== acg – Putative NAD(P)H nitroreductase acg, Mycobacterium tuberculosis ==

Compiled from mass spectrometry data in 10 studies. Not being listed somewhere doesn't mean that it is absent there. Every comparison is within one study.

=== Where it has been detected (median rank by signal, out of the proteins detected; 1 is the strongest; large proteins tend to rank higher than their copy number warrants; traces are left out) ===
cultured cells: #120 of 2100 (10 studies, middle half 48 to 200)

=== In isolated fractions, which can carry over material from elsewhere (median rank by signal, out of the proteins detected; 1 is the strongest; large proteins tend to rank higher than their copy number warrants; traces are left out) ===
cultured cells, culture medium: #40 of 780 (1 study)

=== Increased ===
Mycobacterium tuberculosis H37Rv cultured in Middlebrook 7H9 broth | DETA/NO (20 h) vs untreated | 1.9x (n=3)

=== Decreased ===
Mycobacterium tuberculosis H37Ra cells grown in 7H9 medium with OADC | corramycin (0.125x MIC, 5 d) vs DMSO | 5.2x (n=4)
cell lysate of Mycobacterium tuberculosis clinical isolate S169 cultures | acid stress pH 4.5 vs pH 6.5 | 25x (n=3)
culture supernatant of Mycobacterium tuberculosis | streptomycin and telaprevir vs streptomycin alone | 1.6x (n=3)